Title: Chlamydomonas reinhardtii CHLRE_02g077800v5 (Flagellar associated protein)

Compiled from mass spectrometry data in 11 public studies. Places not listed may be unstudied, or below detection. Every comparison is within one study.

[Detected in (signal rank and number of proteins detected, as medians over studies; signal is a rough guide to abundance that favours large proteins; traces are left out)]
cultured cells  rank 400 of 2300 (9 studies, middle half 260 to 1400)

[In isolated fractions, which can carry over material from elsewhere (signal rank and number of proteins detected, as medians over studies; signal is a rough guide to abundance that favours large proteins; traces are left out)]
cultured cells, thylakoids  rank 93 of 2200 (1 study)
culture medium  rank 47 of 450 (1 study)